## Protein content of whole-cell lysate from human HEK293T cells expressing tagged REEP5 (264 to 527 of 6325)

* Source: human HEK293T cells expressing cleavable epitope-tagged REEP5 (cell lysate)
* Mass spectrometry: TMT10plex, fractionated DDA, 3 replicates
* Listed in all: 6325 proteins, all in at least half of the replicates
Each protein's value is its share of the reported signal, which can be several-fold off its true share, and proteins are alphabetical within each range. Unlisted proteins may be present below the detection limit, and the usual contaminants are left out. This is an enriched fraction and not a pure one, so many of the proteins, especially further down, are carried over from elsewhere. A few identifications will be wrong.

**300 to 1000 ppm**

| gene name | known location |
| --- | --- |
| ABCD3 | peroxisome |
| ABCE1 | cytoplasm and mitochondrion |
| ACAT1 | mitochondrion |
| ACIN1 | nucleus and nucleoplasm |
| ACO2 | mitochondrion |
| ACSL3 | mitochondrion and peroxisome |
| ACTBL2 | cytoplasm and cytoskeleton |
| ACTN1 | cytoplasm and cytoskeleton |
| ADH5 | cytoplasm |
| ADI1 | cytoplasm and nucleus |
| AHNAK | nucleus |
| AHSA1 | cytoplasm and cytosol |
| AIFM1 | mitochondrion and cytoplasm |
| AKR1B1 | cytoplasm |
| ALDH18A1 | mitochondrion |
| ALDH1B1 | mitochondrion |
| ANXA5 |  |
| AP1B1 | Golgi and cytoplasmic vesicle |
| AP1G1 | Golgi and cytoplasmic vesicle |
| AP2B1 | cell membrane and membrane |
| AP3B1 | cytoplasmic vesicle and clathrin-coated vesicle membrane |
| ARF3 | Golgi and cytoplasm |
| ARF5 | Golgi and cytoplasm |
| ARPC2 | cytoplasm and cytoskeleton |
| ARPC4 | cytoplasm and cytoskeleton |
| ASNS |  |
| ATAD3A | mitochondrion |
| ATAD3B | mitochondrion |
| ATIC | cytoplasm and cytosol |
| ATP2A2 | endoplasmic reticulum and sarcoplasmic reticulum membrane |
| ATP5PD | mitochondrion |
| ATP5PO | mitochondrion |
| BSG | melanosome and cell membrane |
| CALM1 | cytoplasm and cytoskeleton |
| CALU | endoplasmic reticulum and Golgi |
| CAPZB | cytoplasm and cytoskeleton |
| CDK1 | nucleus and cytoplasm |
| CDK11A | cytoplasm and nucleus |
| CDK11B | cytoplasm and nucleus |
| CENPE | chromosome and centromere |
| CEP170 | cytoplasm and cytoskeleton |
| CFL1 | nucleus and cytoplasm |
| CHCHD3 | mitochondrion and cytoplasm |
| CHERP | cytoplasm and perinuclear region |
| CKAP4 | endoplasmic reticulum and cell membrane |
| CLIC1 | nucleus and cytoplasm |
| COPB1 | cytoplasm and Golgi |
| CUL4B | cytoplasm and nucleus |
| DCTN1 | cytoplasm and cytoskeleton |
| DCTN2 | cytoplasm and cytoskeleton |
| DDOST | endoplasmic reticulum |
| DDX23 | nucleus and chromosome |
| DDX3X | cell membrane and nucleus |
| DDX46 | nucleus and cajal body |
| DHRS1 | endoplasmic reticulum |
| DHX15 | nucleus and nucleolus |
| DIAPH1 | cell membrane and cell projection |
| DIS3 | cytoplasm and nucleus |
| DKC1 | nucleus and nucleolus |
| DLD | mitochondrion and nucleus |
| DNAJB1 | cytoplasm and nucleus |
| DNAJC8 | nucleus |
| DNMT1 | nucleus |
| EIF1AY | cytoplasm |
| EIF2S3 | cytoplasm and cytosol |
| EIF3B | cytoplasm and stress granule |
| EIF3C | cytoplasm |
| EIF3D | cytoplasm |
| EIF3H | cytoplasm |
| EIF4B |  |
| EIF4G2 |  |
| EIF4G3 |  |
| EIF4H | cytoplasm and perinuclear region |
| ERLIN1 | endoplasmic reticulum |
| ERP44 | endoplasmic reticulum |
| ESYT1 | endoplasmic reticulum and cell membrane |
| FARSB | cytoplasm |
| FBL | nucleus and nucleolus |
| FH | mitochondrion and cytoplasm |
| FXR1 | cytoplasm and cytoplasmic ribonucleoprotein granule |
| G3BP1 | cytoplasm and cytosol |
| GANAB | endoplasmic reticulum and Golgi |
| GART |  |
| GBF1 | Golgi and endoplasmic reticulum |
| GDI2 | cytoplasm and membrane |
| GLO1 |  |
| GLRX3 | cytoplasm and cytosol |
| GLUD2 | mitochondrion |
| GNAI1 | nucleus and cytoplasm |
| GNAI3 | cytoplasm and cell membrane |
| GNL3 | nucleus and nucleolus |
| GOLGB1 | Golgi |
| GOT2 | mitochondrion and cell membrane |
| GPI | cytoplasm and secreted |
| GSPT1 |  |
| GTF2I | cytoplasm and nucleus |
| H2BC12 | nucleus and chromosome |
| H3-3A | nucleus and chromosome |
| HADHB | mitochondrion and endoplasmic reticulum |
| HK1 | mitochondrion and cytoplasm |
| HMGCS1 | cytoplasm |
| HNRNPA0 | nucleus |
| HNRNPCL1 | nucleus |
| HNRNPL | nucleus and nucleoplasm |
| HNRNPM | nucleus and nucleolus |
| HSD17B4 | peroxisome |
| IGF2R | Golgi and endosome membrane |
| IPO5 | cytoplasm and nucleus |
| IQGAP1 | cell membrane and nucleus |
| KIF11 | cytoplasm and cytoskeleton |
| KIF5B | cytoplasm and cytoskeleton |
| KLC1 | cell projection and growth cone |
| KPNA2 | cytoplasm and nucleus |
| LARP1 | cytoplasm and cytoplasmic granule |
| LARS2 | mitochondrion |
| LMNB1 | nucleus |
| LTA4H | cytoplasm |
| LUC7L2 | nucleus and nucleoplasm |
| LUC7L3 | nucleus |
| MAP4 | cytoplasm and cytoskeleton |
| MAP4K3 |  |
| MAPRE1 | cytoplasm and cytoskeleton |
| MAT2A |  |
| MATR3 | nucleus |
| MCM2 | nucleus and chromosome |
| MCM4 | nucleus and chromosome |
| MCM6 | nucleus and chromosome |
| MCM7 | nucleus and chromosome |
| MDH1 | cytoplasm and cytosol |
| MTA2 | nucleus |
| MTHFD1L | mitochondrion |
| MTREX | nucleus and nucleoplasm |
| MYBBP1A | cytoplasm and nucleus |
| MYO1B |  |
| NAA16 |  |
| NAT10 | nucleus and nucleolus |
| NOC2L | nucleus and nucleoplasm |
| NOP2 | nucleus and nucleolus |
| NSF | cytoplasm |
| NSFL1C | nucleus and Golgi |
| NUMA1 | nucleus and nucleoplasm |
| NUP133 | nucleus and nuclear pore complex |
| NUP205 | nucleus and nuclear pore complex |
| NUP93 | nucleus and nuclear pore complex |
| OAT | mitochondrion |
| OSBP | cytoplasm and cytosol |
| PACSIN2 | cytoplasm and cytoskeleton |
| PAFAH1B1 | cytoplasm and cytoskeleton |
| PARK7 | cell membrane and cytoplasm |
| PCBP1 | nucleus and cytoplasm |
| PCBP2 | nucleus and cytoplasm |
| PDHB | mitochondrion |
| PDIA6 | endoplasmic reticulum and cell membrane |
| PFAS | cytoplasm |
| PGAM1 |  |
| PGK2 | cytoplasm |
| PGM1 | cytoplasm |
| PITRM1 | mitochondrion |
| PPIB | virion and endoplasmic reticulum |
| PPID | cytoplasm and nucleus |
| PPP1CA | cytoplasm and nucleus |
| PPP5C | nucleus and cytoplasm |
| PRDX3 | mitochondrion and cytoplasm |
| PRDX6 | cytoplasm and lysosome |
| PRMT1 | nucleus and nucleoplasm |
| PRMT5 | cytoplasm and nucleus |
| PRPF4 | nucleus |
| PSMA1 | cytoplasm and nucleus |
| PSMA4 | cytoplasm and nucleus |
| PSMA7 | cytoplasm and nucleus |
| PSMB3 | cytoplasm and nucleus |
| PSMB5 | cytoplasm and nucleus |
| PSMC2 | cytoplasm |
| PSMC3 | cytoplasm and nucleus |
| PSMC4 | cytoplasm and nucleus |
| PSMC5 | cytoplasm and nucleus |
| PSMD11 | nucleus and cytoplasm |
| PSMD12 |  |
| PSMD2 |  |
| PSMD3 |  |
| PSME3 | nucleus and cytoplasm |
| PTMA | nucleus |
| PUF60 | nucleus |
| PYGB |  |
| RAB10 | cytoplasmic vesicle membrane and Golgi |
| RAB5A | cell membrane and early endosome membrane |
| RAB5B | cell membrane and early endosome membrane |
| RAB5C | cell membrane and early endosome membrane |
| RAB7A | cytoplasmic vesicle and phagosome membrane |
| RACK1 | cell membrane and cytoplasm |
| RAD50 | nucleus and chromosome |
| RCC1 | nucleus and chromosome |
| RCC2 | nucleus and nucleolus |
| RIF1 | nucleus and chromosome |
| RPL10A | cytoplasm |
| RPL11 | nucleus and nucleolus |
| RPL13A | cytoplasm |
| RPL15 | cytoplasm |
| RPL21 | cytoplasm and cytosol |
| RPL23 | cytoplasm |
| RPL23A | cytoplasm and nucleus |
| RPL26 | cytoplasm |
| RPL26L1 |  |
| RPL7A | cytoplasm |
| RPL8 | cytoplasm |
| RPS18 | cytoplasm |
| RPS6 | cytoplasm and nucleus |
| RPS7 | cytoplasm and cytoskeleton |
| RRM1 | cytoplasm |
| RUVBL1 | nucleus and nucleoplasm |
| RUVBL2 | nucleus and nucleoplasm |
| SAFB | nucleus |
| SARS1 | cytoplasm and nucleus |
| SBDS | cytoplasm and nucleus |
| SDHA | mitochondrion |
| SDHB | mitochondrion |
| SEPTIN11 | cytoplasm and cytoskeleton |
| SEPTIN6 | cytoplasm and cytoskeleton |
| SF3A3 | nucleus |
| SFN | cytoplasm and nucleus |
| SFPQ | nucleus and cytoplasm |
| SHMT2 | mitochondrion and cytoplasm |
| SLC25A3 | mitochondrion |
| SLC25A4 | mitochondrion and membrane |
| SLK | cytoplasm |
| SMARCC1 | nucleus and cytoplasm |
| SND1 | cytoplasm and nucleus |
| SNRNP70 | nucleus and nucleoplasm |
| SNX2 | early endosome membrane and cell projection |
| SRRT | nucleus and nucleoplasm |
| SRSF2 | nucleus and nucleoplasm |
| SRSF6 | nucleus |
| SRSF8 | nucleus |
| SSB | nucleus |
| STOML2 | cell membrane and mitochondrion |
| SUCLG2 | mitochondrion |
| TALDO1 | nucleus and cytoplasm |
| TARS1 | cytoplasm |
| TBCB | cytoplasm and cytoskeleton |
| TFRC | cell membrane and melanosome |
| THRAP3 | nucleus and nucleoplasm |
| TIMM44 | mitochondrion |
| TMED10 | endoplasmic reticulum and Golgi |
| TMX1 | endoplasmic reticulum and mitochondrion |
| TNPO1 | cytoplasm and nucleus |
| TP53BP1 | nucleus and chromosome |
| TPP2 | cytoplasm and nucleus |
| TPT1 | cytoplasm |
| TRIM28 | nucleus |
| TXN | nucleus and cytoplasm |
| TXNDC5 | endoplasmic reticulum |
| U2SURP | nucleus |
| UBE2L3 | nucleus and cytoplasm |
| UBR4 | cytoplasm and cytoskeleton |
| UBTF | nucleus and nucleolus |
| UCHL1 | cytoplasm and endoplasmic reticulum |
| UGGT1 | endoplasmic reticulum |
| UPF1 | cytoplasm and p-body |
| UQCRC1 | mitochondrion |
| USO1 | cytoplasm and cytosol |
| USP9X | cytoplasm and cytosol |
| VARS1 |  |
| YLPM1 | nucleus |
| ZC3H15 | cytoplasm and nucleus |